== TRAPPC13 Trafficking protein particle complex subunit 13, Gallus gallus ==

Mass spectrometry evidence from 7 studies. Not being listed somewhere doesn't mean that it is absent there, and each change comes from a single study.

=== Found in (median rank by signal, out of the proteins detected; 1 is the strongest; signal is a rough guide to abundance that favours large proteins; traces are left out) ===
  midbrain [rank 1200 of 5800 (1 study)]
  bursa of Fabricius (Gallus gallus with Reticuloendotheliosis virus) [rank 2000 of 5600 (1 study)]
  brain [rank 3300 of 6300 (1 study)]
  liver [rank 3300 of 5300 (1 study)]
  DT40 cells [rank 3800 of 6100 (1 study)]
  chondrogenic micromass culture [rank 4000 of 5900 (1 study)]

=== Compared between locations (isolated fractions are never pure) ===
  Gallus gallus embryo cells | migrasomes (trypsin) vs cell body | 1.4-fold lower (n=2)